Slc9a3 – Sodium/hydrogen exchanger 3 in Mus musculus

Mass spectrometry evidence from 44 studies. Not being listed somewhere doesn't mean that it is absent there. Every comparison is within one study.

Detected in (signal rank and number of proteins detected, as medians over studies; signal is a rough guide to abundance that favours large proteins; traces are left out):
kidney glomerulus  rank 590 of 8800 (1 study)
colon epithelial cells  rank 1700 of 5800 (4 studies, 1600 to 2600)
intestinal epithelial cells  rank 2000 of 7300 (1 study)
intestinal crypts  rank 1600 of 4100 (1 study)
kidney tubules  rank 2100 of 6100 (2 studies, 2000 to 2200)
kidney  rank 2800 of 5800 (18 studies, middle half 2400 to 3500)
jejunum  rank 3200 of 7600 (2 studies, 2200 to 4300)
glomerulus  rank 3100 of 6200 (4 studies, 2000 to 5700)
small intestine epithelium  rank 2900 of 4900 (1 study)
cerebellum  rank 3500 of 6800 (2 studies, 2600 to 4300)
large intestine  rank 3700 of 7300 (1 study)
intestine  rank 3800 of 7600 (3 studies, 2900 to 3900)
small intestine  rank 3500 of 6000 (2 studies, 3400 to 3600)
colon epithelium (Mus musculus with Citrobacter rodentium)  rank 3600 of 6300 (1 study)
colon  rank 5300 of 9400 (2 studies, 4600 to 5900)
liver  rank 5900 of 11000 (1 study)
brain  rank 6200 of 11000 (1 study)

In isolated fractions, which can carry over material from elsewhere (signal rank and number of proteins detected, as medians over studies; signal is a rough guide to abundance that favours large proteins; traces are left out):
liver, nuclear extract  rank 640 of 6500 (1 study)
kidney, integral membranes  rank 430 of 1700 (1 study)

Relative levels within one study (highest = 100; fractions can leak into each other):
kidney 100, brain 9, liver 5
kidney 100, liver 19, brain 17
cerebellum 100

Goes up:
C. rodentium-attached vs non-attached cells, wild-type infection at 6 dpi — EpCAM+ colonic epithelial cells sorted from distal colon of C57BL/6 mice — 1.6-fold (n=3)
4 weeks vs 1 week of age — kidney of C57BL/6J mice — 2.7-fold (n=10)

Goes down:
unilateral ureteral obstruction vs sham operation — kidney of adult mice — quantified only in Sham (n=5)
30% caloric restriction vs ad libitum feeding, both with vehicle — kidney of adult male C57Bl6 mice — quantified only in ad libitum (n=5)

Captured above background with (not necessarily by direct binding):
light irradiation (50 mA) vs no light — biotin-labeled proteins enriched from mouse cerebellum after in vivo photo-proximity labeling with GRID2 nanobody Nb381-DBF and labeling reagent 3 (Hyd-PEG4-dBt) — 2.1-fold (n=2)

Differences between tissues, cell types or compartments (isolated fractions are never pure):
cerebellum vs frontal cortex — Mus musculus — quantified only in Cerebellum (n=8)
kidney vs brain — Mus musculus — 11-fold higher (n=2)
kidney vs brain — Mus musculus — 5.6-fold higher (n=2)
kidney vs liver, ZT7 — Mus musculus nuclear extract — quantified only in Kidney ZT7 (n=3)